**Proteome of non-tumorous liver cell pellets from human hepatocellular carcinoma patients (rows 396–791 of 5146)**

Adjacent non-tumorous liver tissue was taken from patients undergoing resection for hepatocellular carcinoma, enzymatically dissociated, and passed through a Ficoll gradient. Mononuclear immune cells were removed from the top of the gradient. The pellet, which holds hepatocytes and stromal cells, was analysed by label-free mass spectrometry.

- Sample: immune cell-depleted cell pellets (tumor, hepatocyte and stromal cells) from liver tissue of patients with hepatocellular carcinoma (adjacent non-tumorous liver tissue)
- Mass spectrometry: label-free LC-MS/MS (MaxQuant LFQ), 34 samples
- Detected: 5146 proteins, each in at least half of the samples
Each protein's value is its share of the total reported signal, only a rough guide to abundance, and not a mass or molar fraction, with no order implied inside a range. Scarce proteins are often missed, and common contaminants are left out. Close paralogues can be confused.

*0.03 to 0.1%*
gene	protein_id
A0A1W2PNV4	A0A1W2PNV4
AADAC	P22760
AASS	Q9UDR5
ACAT2	Q9BWD1
ACLY	P53396
ACSL5	Q9ULC5
ACSM2A	Q08AH3
ACSS3	Q9H6R3
ACTR3	P61158
ADK	P55263
AGXT2	Q9BYV1
AHNAK	Q09666
AKR1C2	P52895
AMDHD1	Q96NU7
ANXA1	P04083
AP1B1	Q10567
AP2M1	Q96CW1
APOE	P02649
ARF1/ARF3	P84077
ARPC2	O15144
ATP1A1	P05023
ATP5MG	O75964
ATP5PD	O75947
B2M	P61769
B4DLN1	B4DLN1
BGN	P21810
BPHL	Q86WA6
C11orf54	Q9H0W9
C4BPA	P04003
CCT2	P78371
CCT3	P49368
CCT4	P50991
CCT5	P48643
CCT7	Q99832
CCT8	P50990
CLU	P10909
CMPK1	P30085
COL14A1	Q05707
COPB1	P53618
COPG1	Q9Y678
COX5A	P20674
COX7A2	P14406
CPT1A	P50416
CTH	P32929
CYC1	P08574
CYP8B1	Q9UNU6
DARS1	P14868
DBT	P11182
DDB1	Q16531
DHRS1	Q96LJ7
DHRS4	Q9BTZ2
DHTKD1	Q96HY7
DSP	P15924
ECHDC3	Q96DC8
EIF3A	Q14152
ENTPD5	O75356
EPRS1	P07814
ERP44	Q9BS26
ESD	P10768
FBN1	P35555
FDPS	P14324
GATD3	H7C1F6
GC	P02774
GLO1	Q04760
GNAI2	P04899
GNB1	P62873
GNMT	Q14749
GPT	P24298
GSN	P06396
H2AC20/H2AC18	Q16777
H2BC4	P62807
H3-7	Q5TEC6
H6PD	O95479
HAGH	Q16775
HDLBP	Q00341
HIBADH	P31937
HNMT	P50135
HNRNPA1/HNRNPA1L2/HNRNPA1L3	P09651
HNRNPA3	P51991
HPX	P02790
HSD17B2	P37059
HYOU1	Q9Y4L1
IARS2	Q9NSE4
IGHA1	P01876
IGHG2	P01859
IMMT	Q16891
IQGAP1	P46940
ISOC2	Q96AB3
KPNB1	Q14974
LACTB	P83111
LMAN1	P49257
LRP1	Q07954
LSS	P48449
LTA4H	P09960
LTF	P02788
LUM	P51884
MCCC1	Q96RQ3
MOGS	Q13724
MPO	P05164
MYH10	P35580
NAMPT	P43490
NDUFA9	Q16795
NDUFS1	P28331
NIPSNAP3A	Q9UFN0
NIT2	Q9NQR4
NONO	Q15233
PCBP1	Q15365
PCCB	P05166
PDCD6IP	Q8WUM4
PDHA1	P08559
PDIA5	Q14554
PFKL	P17858
PLG	P00747
PLS3	P13797
PON1	P27169
PON3	Q15166
PPA2	Q9H2U2
PPP2R1A	P30153
PRDX4	Q13162
PRELP	P51888
PRKAG1	P54619
PRKCSH	P14314
PRPF8	Q6P2Q9
PSAP	P07602
PSAT1	Q9Y617
PSMA1	P25786
PSMA6	P60900
PSMD11	O00231
PSMD13	Q9UNM6
PTGES3	Q15185
PYGB	P11216
QARS1	P47897
RAC1/RAC3	P63000
RAN	P62826
RBP4	P02753
RDH11	Q8TC12
RHOA	P61586
RIDA	P52758
RNH1	P13489
RNPEP	Q9H4A4
RPL11	P62913
RPL14	P50914
RPL15	P61313
RPL18	Q07020
RPL22	P35268
RPL30	P62888
RPL32	P62910
RPL4	P36578
RPL6	Q02878
RPL7	P18124
RPL9	P32969
RPS12	P25398
RPS13	P62277
RPS15A	P62244
RPS17	P08708
RPS20	P60866
RPS5	P46782
RPS7	P62081
RPS8	P62241
RPSA	P08865
S100A6	P06703
SAMHD1	Q9Y3Z3
SAR1B	Q9Y6B6
SCCPDH	Q8NBX0
SEC31A	O94979
SEC61A1	P61619
SERPINA3	P01011
SERPINB1	P30740
SERPINC1	P01008
SFPQ	P23246
SLC25A11	Q02978
SOD1	P00441
SPTA1	P02549
SPTB	P11277
SQOR	Q9Y6N5
STT3A	P46977
TAGLN2	P37802
TCP1	P17987
TMED10	P49755
TMT1B	Q6UX53
TPM3	P06753
TRAP1	Q12931
TXNDC5	Q8NBS9
UBE2V1	Q13404
UGGT1	Q9NYU2
UGT1A9	O60656
UGT2B10	P36537
UQCRQ	O14949
UROC1	Q96N76
VCL	P18206
VDAC3	Q9Y277
VPS35	Q96QK1
WDR1	O75083
XRCC6	P12956

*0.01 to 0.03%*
gene	protein_id
ABHD10	Q9NUJ1
ACACB	O00763
ACOT13	Q9NPJ3
ACSF2	Q96CM8
ACSM5	Q6NUN0
ACSS2	Q9NR19
ACTR2	P61160
AFG3L2	Q9Y4W6
AKR1C3	P42330
ALAD	P13716
ANK1	P16157
ANXA7	P20073
AP2A1	O95782
AP2A2	O94973
APRT	P07741
ARCN1	P48444
ARHGDIA	P52565
ARPC4	P59998
ASAH1	Q13510
ASGR1	P07306
ASPDH	A6ND91
ATIC	P31939
ATP2A2	P16615
ATP5F1D	P30049
ATP6V1A	P38606
BCKDHB	P21953
BHMT2	Q9H2M3
CALM3/CALM2/CALM1	P0DP25
CAPN1	P07384
CAPZB	P47756
CBR3	O75828
CBS	P35520
CCT6A	P40227
CDC42	P60953
CHDH	Q8NE62
CISD1	Q9NZ45
CKAP4	Q07065
CLIC1	O00299
CNPY3	Q9BT09
COPB2	P35606
COQ3	Q9NZJ6
CORO1A	P31146
COX5B	P10606
COX6B1	P14854
CP	P00450
CPNE3	O75131
CSE1L	P55060
CTNNA1	P35221
CTNNB1	P35222
CTSG	P08311
CYCS	P99999
CYP4F2	P78329
DDX17	Q92841
DECR2	Q9NUI1
DHCR24	Q15392
DHRS7	Q9Y394
DPYSL2	Q16555
DSTN	P60981
DYNLL1	P63167
EBP	Q15125
EEF1D	P29692
EHD3	Q9NZN3
EIF2S3/EIF2S3B	P41091
EIF3B	P55884
EIF3C/EIF3CL	Q99613
EIF4G1	Q04637
ELANE	P08246
EML4	Q9HC35
ERGIC1	Q969X5
ERLIN2	O94905
ERP29	P30040
ESYT1	Q9BSJ8
FAHD2A/FAHD2B	Q96GK7
FDXR	P22570
FERMT2	Q96AC1
FKBP2	P26885
FKBP4	Q02790
FTH1	P02794
GALK1	P51570
GAMT	Q14353
GCDH	Q92947
GCLC	P48506
GCN1	Q92616
GFPT1	Q06210
GLOD4	Q9HC38
GPX1	P07203
GSTP1	P09211
GSTZ1	G3V4T6
H1-2	P16403
H2AZ2/H2AZ1	Q71UI9
HACD3	Q9P035
HBG2	P69892
HINT1	P49773
HLA-A	P04439
HMGB1/HMGB1P1	P09429
HNRNPA0	Q13151
HNRNPD	Q14103
HNRNPF	P52597
HNRNPL	P14866
HNRNPM	P52272
HNRNPR	O43390
HSD17B12	Q53GQ0
HSPG2	P98160
IGHM	P01871
IGLC2	P0DOY2
ITIH1	P19827
ITIH2	P19823
ITIH4	Q14624
ITPR2	Q14571
KARS1	Q15046
LDHB	P07195
LDHD	Q86WU2
LMNB1	P20700
MIF	P14174
MLEC	Q14165
MLYCD	O95822
MYL9	P24844
MYO1C	O00159
NAPA	P54920
NAPRT	Q6XQN6
NCL	P19338
NDRG2	Q9UN36
NDUFS2	O75306
NDUFV1	P49821
NPM1	P06748
OPLAH	O14841
PA2G4	Q9UQ80
PABPC1	P11940
PAICS	P22234
PCK1	P35558
PCYT2	Q99447
PDHB	P11177
PDLIM5	Q96HC4
PGM2	Q96G03
PHYH	O14832
PNP	P00491
PPIF	P30405
PPP1CA	P62136
PRPS1	P60891
PRXL2A	Q9BRX8
PSMA3	P25788
PSMA4	P25789
PSMA5	P28066
PSMA7	O14818
PSMB1	P20618
PSMB3	P49720
PSMD2	Q13200
PSMD3	O43242
PTBP1	P26599
PXMP2	Q9NR77
QPRT	Q15274
RAB11B	Q15907
RAB1A	P62820
RAP1B/RAP1BL	P61224
RARS1	P54136
RBP1	P09455
REEP5	Q00765
RGN	Q15493
RPL10A	P62906
RPL13	P26373
RPL13A	P40429
RPL17	P18621
RPL27	P61353
RPL27A	P46776
RPL31	P62899
RPL35A	P18077
RPL5	P46777
RPS23	P62266
RPS26/RPS26P11	P62854
RPS6	P62753
RRBP1	Q9P2E9
SAMM50	Q9Y512
SEC23A	Q15436
SERPING1	P05155
SF3B3	Q15393
SLC25A15	Q9Y619
SLC25A18	Q9H1K4
SLC2A2	P11168
SNRNP200	O75643
SPR	P35270
STAT1	P42224
STAT3	P40763
SURF4	O15260
TAGLN	Q01995
TARS1	P26639
TECR	Q9NZ01
TGFBI	Q15582
TMED7/TICAM2	Q9Y3B3
TPP2	P29144
TPT1	P13693
TTC38	Q5R3I4
TUBB	P07437
UBE2N/UBE2NL	P61088
UGT1A1	P22309
UQCRFS1/UQCRFS1P1	P47985
USO1	O60763
USP9X	Q93008
VARS1	P26640
VWA8	A3KMH1
XDH	P47989
YWHAB	P31946
YWHAG	P61981